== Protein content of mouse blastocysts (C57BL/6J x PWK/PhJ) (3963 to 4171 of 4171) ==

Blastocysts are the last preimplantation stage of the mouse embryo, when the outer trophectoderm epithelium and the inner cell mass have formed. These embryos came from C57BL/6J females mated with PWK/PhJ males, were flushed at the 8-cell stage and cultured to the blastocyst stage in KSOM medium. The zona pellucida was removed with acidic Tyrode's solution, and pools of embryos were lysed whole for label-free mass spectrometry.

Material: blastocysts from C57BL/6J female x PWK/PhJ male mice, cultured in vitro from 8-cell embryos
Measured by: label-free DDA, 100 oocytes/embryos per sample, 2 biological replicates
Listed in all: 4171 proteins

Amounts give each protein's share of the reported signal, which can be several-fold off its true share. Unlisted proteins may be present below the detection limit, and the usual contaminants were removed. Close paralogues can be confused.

3963. Mad2l1bp – MAD2L1-binding protein — 2.2 ppm, seen in 1 of 2
3964. Mrps18c – Small ribosomal subunit protein bS18m — 2.2 ppm, seen in 1 of 2
3965. Tmem120a – Transmembrane protein 120A — 2.2 ppm, seen in 1 of 2
3966. Fig4 – Polyphosphoinositide phosphatase — 2.2 ppm, seen in 1 of 2
3967. Lgals4 – Galectin-4 — 2.2 ppm, seen in 1 of 2
3968. Shtn1 – Shootin-1 — 2.1 ppm, seen in 1 of 2
3969. Resf1 – Retroelement silencing factor 1 — 2.1 ppm, seen in 1 of 2
3970. Ccz1 – Vacuolar fusion protein CCZ1 homolog — 2.1 ppm, seen in 1 of 2
3971. Ccdc90b – Coiled-coil domain-containing protein 90B, mitochondrial — 2.1 ppm, seen in 1 of 2
3972. Rmi2 – RecQ-mediated genome instability protein 2 — 2.1 ppm, seen in 1 of 2
3973. Nol8 – Nucleolar protein 8 — 2.1 ppm, seen in 1 of 2
3974. Smg6 – Telomerase-binding protein EST1A — 2.1 ppm, seen in 1 of 2
3975. Cog1 – Conserved oligomeric Golgi complex subunit 1 — 2.1 ppm, seen in 1 of 2
3976. Birc5 – Baculoviral IAP repeat-containing protein 5 — 2.1 ppm, seen in 1 of 2
3977. Tbp/Tbpl2 – TATA-box-binding protein — 2.1 ppm, seen in 1 of 2
3978. Pdrg1 – p53 and DNA damage-regulated protein 1 — 2.1 ppm, seen in 1 of 2
3979. Ubp1 – Upstream-binding protein 1 — 2.1 ppm, seen in 1 of 2
3980. Rbm5 – RNA-binding protein 5 — 2.1 ppm, seen in 1 of 2
3981. Elovl6 – Very long chain fatty acid elongase 6 — 2.1 ppm, seen in 1 of 2
3982. Fer1l5 – Fer-1-like protein 5 — 2.1 ppm, seen in 1 of 2
3983. Stom – Stomatin — 2 ppm, seen in 1 of 2
3984. Ric8a – Chaperone Ric-8A — 2 ppm, seen in 1 of 2
3985. Pnisr – Arginine/serine-rich protein PNISR — 2 ppm, seen in 1 of 2
3986. Tcl1b1 – Protein TCL1B1 — 2 ppm, seen in 1 of 2
3987. Ccnl2 – Cyclin-L2 — 2 ppm, seen in 1 of 2
3988. Gtf2h5 – General transcription factor IIH subunit 5 — 2 ppm, seen in 1 of 2
3989. Csk – Tyrosine-protein kinase CSK — 2 ppm, seen in 1 of 2
3990. Gins1 – DNA replication complex GINS protein PSF1 — 2 ppm, seen in 1 of 2
3991. Rab22a – Ras-related protein Rab-22A — 2 ppm, seen in 1 of 2
3992. Ddx41 – Probable ATP-dependent RNA helicase DDX41 — 2 ppm, seen in 1 of 2
3993. Fem1b – Protein fem-1 homolog B — 2 ppm, seen in 1 of 2
3994. Anapc5 – Anaphase-promoting complex subunit 5 — 2 ppm, seen in 1 of 2
3995. Stxbp3 – Syntaxin-binding protein 3 — 2 ppm, seen in 1 of 2
3996. Mrps24 – Small ribosomal subunit protein uS3m — 2 ppm, seen in 1 of 2
3997. Eif1a – Eukaryotic translation initiation factor 1A — 2 ppm, seen in 1 of 2
3998. Nck1 – SH2/SH3 adapter protein Nck1 — 2 ppm, seen in 1 of 2
3999. Chtf8 – Chromosome transmission fidelity protein 8 homolog — 2 ppm, seen in 1 of 2
4000. Ube2q2/Ube2q1 – Ubiquitin-conjugating enzyme E2 Q2 — 2 ppm, seen in 1 of 2
4001. Gamt – Guanidinoacetate N-methyltransferase — 2 ppm, seen in 1 of 2
4002. Rtel1 – Regulator of telomere elongation helicase 1 — 1.9 ppm, seen in 1 of 2
4003. Zfyve19 – Abscission/NoCut checkpoint regulator — 1.9 ppm, seen in 1 of 2
4004. Snx17 – Sorting nexin-17 — 1.9 ppm, seen in 1 of 2
4005. Ctsh – Pro-cathepsin H — 1.9 ppm, seen in 1 of 2
4006. Taf5l – TAF5-like RNA polymerase II p300/CBP-associated factor-associated factor 65 kDa subunit 5L — 1.9 ppm, seen in 1 of 2
4007. Ttc38 – Tetratricopeptide repeat protein 38 — 1.9 ppm, seen in 1 of 2
4008. Dhx33 – ATP-dependent RNA helicase DHX33 — 1.9 ppm, seen in 1 of 2
4009. Dnlz – DNL-type zinc finger protein — 1.9 ppm, seen in 1 of 2
4010. Ralbp1 – RalA-binding protein 1 — 1.9 ppm, seen in 1 of 2
4011. Wdr81 – WD repeat-containing protein 81 — 1.9 ppm
4012. Spg21 – Maspardin — 1.9 ppm, seen in 1 of 2
4013. Rrp36 – Ribosomal RNA processing protein 36 homolog — 1.9 ppm, seen in 1 of 2
4014. Ntmt1 – N-terminal Xaa-Pro-Lys N-methyltransferase 1 — 1.9 ppm, seen in 1 of 2
4015. Secisbp2l – Selenocysteine insertion sequence-binding protein 2-like — 1.9 ppm, seen in 1 of 2
4016. Dpp7 – Dipeptidyl peptidase 2 — 1.9 ppm, seen in 1 of 2
4017. Ints2 – Integrator complex subunit 2 — 1.9 ppm, seen in 1 of 2
4018. Brat1 – Integrator complex assembly factor BRAT1 — 1.9 ppm, seen in 1 of 2
4019. Ppp6r1 – Serine/threonine-protein phosphatase 6 regulatory subunit 1 — 1.9 ppm, seen in 1 of 2
4020. Ubxn6 – UBX domain-containing protein 6 — 1.8 ppm, seen in 1 of 2
4021. Rrn3 – RNA polymerase I-specific transcription initiation factor RRN3 — 1.8 ppm
4022. Ube2f – NEDD8-conjugating enzyme UBE2F — 1.8 ppm, seen in 1 of 2
4023. Gabpb1 – GA-binding protein subunit beta-1 — 1.8 ppm, seen in 1 of 2
4024. Rbsn – Rabenosyn-5 — 1.8 ppm, seen in 1 of 2
4025. Nxn – Nucleoredoxin — 1.8 ppm, seen in 1 of 2
4026. Pts – 6-pyruvoyl tetrahydrobiopterin synthase — 1.8 ppm, seen in 1 of 2
4027. Slc1a5 – Neutral amino acid transporter B(0) — 1.8 ppm, seen in 1 of 2
4028. Gnl3l – Guanine nucleotide-binding protein-like 3-like protein — 1.8 ppm, seen in 1 of 2
4029. Dnajb4 – DnaJ homolog subfamily B member 4 — 1.8 ppm, seen in 1 of 2
4030. Vps13c – Intermembrane lipid transfer protein VPS13C — 1.8 ppm, seen in 1 of 2
4031. Tor1a – Torsin-1A — 1.8 ppm, seen in 1 of 2
4032. Arhgap5 – Rho GTPase-activating protein 5 — 1.8 ppm, seen in 1 of 2
4033. Terf2ip – Telomeric repeat-binding factor 2-interacting protein 1 — 1.8 ppm, seen in 1 of 2
4034. Dpcd – Protein DPCD — 1.8 ppm, seen in 1 of 2
4035. Osbpl2 – Oxysterol-binding protein-related protein 2 — 1.7 ppm, seen in 1 of 2
4036. Mgmt – Methylated-DNA--protein-cysteine methyltransferase — 1.7 ppm, seen in 1 of 2
4037. Lmtk2 – Serine/threonine-protein kinase LMTK2 — 1.7 ppm, seen in 1 of 2
4038. Ttyh2 – Protein tweety homolog 2 — 1.7 ppm, seen in 1 of 2
4039. DSCC1 – Sister chromatid cohesion protein DCC1 — 1.7 ppm, seen in 1 of 2
4040. Mtm1 – Myotubularin — 1.7 ppm, seen in 1 of 2
4041. Abcb1a/Abcb1b – ATP-dependent translocase ABCB1 — 1.7 ppm
4042. Erbin – Erbin — 1.7 ppm, seen in 1 of 2
4043. Kdm5a – Lysine-specific demethylase 5A — 1.7 ppm, seen in 1 of 2
4044. Prkcd – Protein kinase C delta type — 1.7 ppm, seen in 1 of 2
4045. Gtf2h1 – General transcription factor IIH subunit 1 — 1.7 ppm, seen in 1 of 2
4046. Itga3 – Integrin alpha-3 — 1.7 ppm, seen in 1 of 2
4047. Ccdc51 – Mitochondrial potassium channel — 1.7 ppm, seen in 1 of 2
4048. Pecam1 – Platelet endothelial cell adhesion molecule — 1.7 ppm, seen in 1 of 2
4049. Arap1 – Arf-GAP with Rho-GAP domain, ANK repeat and PH domain-containing protein 1 — 1.7 ppm, seen in 1 of 2
4050. Bag4 – BAG family molecular chaperone regulator 4 — 1.7 ppm, seen in 1 of 2
4051. Mgll – Monoglyceride lipase — 1.7 ppm, seen in 1 of 2
4052. Mrpl42 – Large ribosomal subunit protein mL42 — 1.7 ppm, seen in 1 of 2
4053. Fuca2 – Plasma alpha-L-fucosidase — 1.7 ppm, seen in 1 of 2
4054. Dctd – Deoxycytidylate deaminase — 1.6 ppm, seen in 1 of 2
4055. Slc13a2 – Solute carrier family 13 member 2 — 1.6 ppm, seen in 1 of 2
4056. Vat1l – Synaptic vesicle membrane protein VAT-1 homolog-like — 1.6 ppm, seen in 1 of 2
4057. Bod1l – Biorientation of chromosomes in cell division protein 1-like 1 — 1.6 ppm, seen in 1 of 2
4058. Txndc15 – Thioredoxin domain-containing protein 15 — 1.6 ppm, seen in 1 of 2
4059. Abcd4 – Lysosomal cobalamin transporter ABCD4 — 1.6 ppm, seen in 1 of 2
4060. Ncaph2 – Condensin-2 complex subunit H2 — 1.6 ppm, seen in 1 of 2
4061. Aspm – Abnormal spindle-like microcephaly-associated protein homolog — 1.5 ppm, seen in 1 of 2
4062. Mettl26 – Methyltransferase-like 26 — 1.5 ppm, seen in 1 of 2
4063. Trmt13 – tRNA:m(4)X modification enzyme TRM13 homolog — 1.5 ppm, seen in 1 of 2
4064. Klhl22 – Kelch-like protein 22 — 1.5 ppm, seen in 1 of 2
4065. Irf3 – Interferon regulatory factor 3 — 1.5 ppm, seen in 1 of 2
4066. Taok1 – Serine/threonine-protein kinase TAO1 — 1.5 ppm, seen in 1 of 2
4067. Rabep2 – Rab GTPase-binding effector protein 2 — 1.5 ppm, seen in 1 of 2
4068. Pole2 – DNA polymerase epsilon subunit 2 — 1.5 ppm, seen in 1 of 2
4069. Cdk5rap2 – CDK5 regulatory subunit-associated protein 2 — 1.5 ppm, seen in 1 of 2
4070. Mrm3 – rRNA methyltransferase 3, mitochondrial — 1.4 ppm, seen in 1 of 2
4071. Clstn1 – Calsyntenin-1 — 1.4 ppm, seen in 1 of 2
4072. Ino80d – INO80 complex subunit D — 1.4 ppm, seen in 1 of 2
4073. Tbc1d13 – TBC1 domain family member 13 — 1.4 ppm, seen in 1 of 2
4074. Amacr – Alpha-methylacyl-CoA racemase — 1.4 ppm
4075. Nusap1 – Nucleolar and spindle-associated protein 1 — 1.4 ppm, seen in 1 of 2
4076. Shroom2 – Protein Shroom2 — 1.4 ppm, seen in 1 of 2
4077. Anapc2 – Anaphase-promoting complex subunit 2 — 1.4 ppm, seen in 1 of 2
4078. Usp38 – Ubiquitin carboxyl-terminal hydrolase 38 — 1.4 ppm, seen in 1 of 2
4079. Vwa8 – von Willebrand factor A domain-containing protein 8 — 1.4 ppm, seen in 1 of 2
4080. Grhl1 – Grainyhead-like protein 1 homolog — 1.4 ppm, seen in 1 of 2
4081. Nr2c1 – Nuclear receptor subfamily 2 group C member 1 — 1.4 ppm, seen in 1 of 2
4082. Cyp11a1 – Cholesterol side-chain cleavage enzyme, mitochondrial — 1.4 ppm, seen in 1 of 2
4083. Acsl6 – Long-chain-fatty-acid--CoA ligase 6 — 1.3 ppm, seen in 1 of 2
4084. Nfrkb – Nuclear factor related to kappa-B-binding protein — 1.3 ppm, seen in 1 of 2
4085. Pias2 – E3 SUMO-protein ligase PIAS2 — 1.3 ppm, seen in 1 of 2
4086. Selenoo – Protein adenylyltransferase SelO, mitochondrial — 1.3 ppm
4087. Fam83g – Protein FAM83G — 1.3 ppm, seen in 1 of 2
4088. Ube3c – Ubiquitin-protein ligase E3C — 1.3 ppm, seen in 1 of 2
4089. C2cd5 – C2 domain-containing protein 5 — 1.3 ppm, seen in 1 of 2
4090. Ppp2r5e – Serine/threonine-protein phosphatase 2A 56 kDa regulatory subunit epsilon isoform — 1.3 ppm, seen in 1 of 2
4091. Clasp1 – CLIP-associating protein 1 — 1.3 ppm, seen in 1 of 2
4092. F8a1 – 40-kDa huntingtin-associated protein — 1.3 ppm, seen in 1 of 2
4093. Dcun1d3 – DCN1-like protein 3 — 1.3 ppm, seen in 1 of 2
4094. Ccndbp1 – Cyclin-D1-binding protein 1 — 1.2 ppm, seen in 1 of 2
4095. Scoc – Short coiled-coil protein — 1.2 ppm, seen in 1 of 2
4096. Tor2a – Torsin-2A — 1.2 ppm, seen in 1 of 2
4097. Nbr1 – Next to BRCA1 gene 1 protein — 1.2 ppm, seen in 1 of 2
4098. Impact – Protein IMPACT — 1.2 ppm, seen in 1 of 2
4099. Smyd3 – Histone-lysine N-methyltransferase SMYD3 — 1.2 ppm, seen in 1 of 2
4100. Exoc2 – Exocyst complex component 2 — 1.2 ppm, seen in 1 of 2
4101. Samd4b – Protein Smaug homolog 2 — 1.2 ppm, seen in 1 of 2
4102. Ptprj – Receptor-type tyrosine-protein phosphatase eta — 1.2 ppm, seen in 1 of 2
4103. Depdc7 – DEP domain-containing protein 7 — 1.2 ppm, seen in 1 of 2
4104. Ptk2 – Focal adhesion kinase 1 — 1.2 ppm, seen in 1 of 2
4105. Vps33a – Vacuolar protein sorting-associated protein 33A — 1.2 ppm, seen in 1 of 2
4106. Dmxl2 – DmX-like protein 2 — 1.2 ppm, seen in 1 of 2
4107. Sbf1 – Myotubularin-related protein 5 — 1.2 ppm, seen in 1 of 2
4108. Becn2 – Beclin-2 — 1.1 ppm, seen in 1 of 2
4109. Araf – Serine/threonine-protein kinase A-Raf — 1.1 ppm, seen in 1 of 2
4110. Cdan1 – Codanin-1 — 1.1 ppm
4111. Specc1 – Cytospin-B — 1.1 ppm, seen in 1 of 2
4112. Pon2 – Serum paraoxonase/arylesterase 2 — 1.1 ppm, seen in 1 of 2
4113. Zyg11b – Protein zyg-11 homolog B — 1.1 ppm, seen in 1 of 2
4114. Gtf3c4 – General transcription factor 3C polypeptide 4 — 1.1 ppm, seen in 1 of 2
4115. Zbtb17 – Zinc finger and BTB domain-containing protein 17 — 1.1 ppm, seen in 1 of 2
4116. Mettl13 – eEF1A lysine and N-terminal methyltransferase — 1.1 ppm, seen in 1 of 2
4117. Phaf1 – Phagosome assembly factor 1 — 1.1 ppm, seen in 1 of 2
4118. Mapkap1 – Target of rapamycin complex 2 subunit MAPKAP1 — 1.1 ppm, seen in 1 of 2
4119. Tram1 – Translocating chain-associated membrane protein 1 — 1 ppm, seen in 1 of 2
4120. Brox – BRO1 domain-containing protein BROX — 1 ppm, seen in 1 of 2
4121. Nlrx1 – NLR family member X1 — 1 ppm, seen in 1 of 2
4122. Psenen – Gamma-secretase subunit PEN-2 — 0.96 ppm, seen in 1 of 2
4123. Zmym2 – Zinc finger MYM-type protein 2 — 0.96 ppm, seen in 1 of 2
4124. Pxmp2 – Peroxisomal membrane protein 2 — 0.96 ppm, seen in 1 of 2
4125. Mrps14 – Small ribosomal subunit protein uS14m — 0.95 ppm, seen in 1 of 2
4126. Rp1 – Oxygen-regulated protein 1 — 0.95 ppm, seen in 1 of 2
4127. Fuom – Fucose mutarotase — 0.94 ppm, seen in 1 of 2
4128. Mtfr2 – Mitochondrial fission regulator 2 — 0.94 ppm, seen in 1 of 2
4129. Chek2 – Serine/threonine-protein kinase Chk2 — 0.93 ppm, seen in 1 of 2
4130. Slc33a1 – Acetyl-coenzyme A transporter 1 — 0.92 ppm, seen in 1 of 2
4131. Ccdc117 – Coiled-coil domain-containing protein 117 — 0.91 ppm, seen in 1 of 2
4132. Ubap1 – Ubiquitin-associated protein 1 — 0.91 ppm, seen in 1 of 2
4133. Taf6l – TAF6-like RNA polymerase II p300/CBP-associated factor-associated factor 65 kDa subunit 6L — 0.88 ppm, seen in 1 of 2
4134. Pcgf6 – Polycomb group RING finger protein 6 — 0.88 ppm, seen in 1 of 2
4135. Mars2 – Methionine--tRNA ligase, mitochondrial — 0.86 ppm, seen in 1 of 2
4136. Trmt11 – tRNA (guanine(10)-N(2))-methyltransferase TRMT11 — 0.85 ppm, seen in 1 of 2
4137. Gpatch1 – G patch domain-containing protein 1 — 0.85 ppm, seen in 1 of 2
4138. Nek7/Nek6 – Serine/threonine-protein kinase Nek7 — 0.84 ppm, seen in 1 of 2
4139. Slc4a3/Slc4a2 – Anion exchange protein 3 — 0.81 ppm, seen in 1 of 2
4140. Tasor2 – Protein TASOR 2 — 0.8 ppm, seen in 1 of 2
4141. Mt-Cyb – Cytochrome b — 0.78 ppm, seen in 1 of 2
4142. Kif15 – Kinesin-like protein KIF15 — 0.76 ppm, seen in 1 of 2
4143. Nepro – Nucleolus and neural progenitor protein — 0.74 ppm, seen in 1 of 2
4144. Tmprss2 – Transmembrane protease serine 2 — 0.74 ppm, seen in 1 of 2
4145. Taf1 – Transcription initiation factor TFIID subunit 1 — 0.73 ppm, seen in 1 of 2
4146. Hspa12a – Heat shock 70 kDa protein 12A — 0.73 ppm, seen in 1 of 2
4147. Ubr1 – E3 ubiquitin-protein ligase UBR1 — 0.72 ppm, seen in 1 of 2
4148. Mto1 – 5-taurinomethyluridine-[tRNA] synthase subunit MTO1, mitochondrial — 0.67 ppm, seen in 1 of 2
4149. Q9CYI0 – Protein Njmu-R1 — 0.65 ppm, seen in 1 of 2
4150. Cenpx – Centromere protein X — 0.64 ppm, seen in 1 of 2
4151. Acy1 – Aminoacylase-1 — 0.63 ppm, seen in 1 of 2
4152. Exd2 – Exonuclease 3'-5' domain-containing protein 2 — 0.62 ppm, seen in 1 of 2
4153. Syne3 – Nesprin-3 — 0.61 ppm, seen in 1 of 2
4154. Nudt8 – Mitochondrial coenzyme A diphosphatase NUDT8 — 0.61 ppm, seen in 1 of 2
4155. Arf2 – ADP-ribosylation factor 2 — 0.59 ppm, seen in 1 of 2
4156. Ndufaf1 – Complex I intermediate-associated protein 30, mitochondrial — 0.57 ppm, seen in 1 of 2
4157. Pnpla8 – Calcium-independent phospholipase A2-gamma — 0.55 ppm, seen in 1 of 2
4158. Fancd2 – Fanconi anemia group D2 protein homolog — 0.54 ppm, seen in 1 of 2
4159. Rufy3 – Protein RUFY3 — 0.52 ppm, seen in 1 of 2
4160. Gxylt1 – Glucoside xylosyltransferase 1 — 0.52 ppm, seen in 1 of 2
4161. Armh3 – Armadillo-like helical domain-containing protein 3 — 0.48 ppm, seen in 1 of 2
4162. Cd164l2 – CD164 sialomucin-like 2 protein — 0.47 ppm, seen in 1 of 2
4163. Cdk14 – Cyclin-dependent kinase 14 — 0.42 ppm, seen in 1 of 2
4164. Adgre5 – Adhesion G protein-coupled receptor E5 — 0.38 ppm, seen in 1 of 2
4165. Esrra/Esrrb – Steroid hormone receptor ERR1 — 0.37 ppm, seen in 1 of 2
4166. Brwd1 – Bromodomain and WD repeat-containing protein 1 — 0.36 ppm, seen in 1 of 2
4167. Melk – Maternal embryonic leucine zipper kinase — 0.35 ppm, seen in 1 of 2
4168. Uaca – Uveal autoantigen with coiled-coil domains and ankyrin repeats — 0.34 ppm, seen in 1 of 2
4169. Pot1 – Protection of telomeres protein 1 — 0.29 ppm, seen in 1 of 2
4170. Elmo2/Elmo1 – Engulfment and cell motility protein 2 — 0.27 ppm, seen in 1 of 2
4171. Firrm – FIGNL1-interacting regulator of recombination and mitosis — 0.26 ppm, seen in 1 of 2